## PC O-37:2

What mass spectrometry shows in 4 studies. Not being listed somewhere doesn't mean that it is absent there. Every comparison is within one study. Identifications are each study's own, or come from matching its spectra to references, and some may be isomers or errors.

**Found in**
- HEK293 cells (Homo sapiens); 1 study
- superior frontal grey matter (Homo sapiens); 1 study
- superior frontal white matter (Homo sapiens); 1 study
- superior parietal grey matter (Homo sapiens); 1 study
- superior parietal white matter (Homo sapiens); 1 study
- MIA PaCa-2 cells (Homo sapiens); 1 study
- blood (Homo sapiens); 1 study
- white adipose tissue (Mus musculus); 1 study